== Schizosaccharomyces pombe pob3 (FACT complex subunit pob3) ==

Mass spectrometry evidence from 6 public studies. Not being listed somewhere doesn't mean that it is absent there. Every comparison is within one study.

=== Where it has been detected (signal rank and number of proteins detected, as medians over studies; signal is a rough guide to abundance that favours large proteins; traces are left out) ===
  cultured cells | rank 740 of 1800 (4 studies, 630 to 1300)

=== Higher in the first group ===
  phosphate starvation for 12 h vs phosphate-replete medium, in culture medium of Schizosaccharomyces pombe cells grown in defined synthetic medium for 12 h: 2.4× (n=3)

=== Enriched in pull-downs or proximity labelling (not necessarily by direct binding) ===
  GFP-CENP-A (Cnp1) pull-down vs untagged control, in anti-GFP pull-downs of MNase-solubilized chromatin from fission yeast cells: 590× (n=4)
  Hap2-GFP pull-down vs untagged control, in anti-GFP pull-downs from fission yeast cells: 11× (n=3)
  Ino80-3HA pull-down vs untagged control, in anti-HA pull-downs from fission yeast cells: 4.7× (n=3)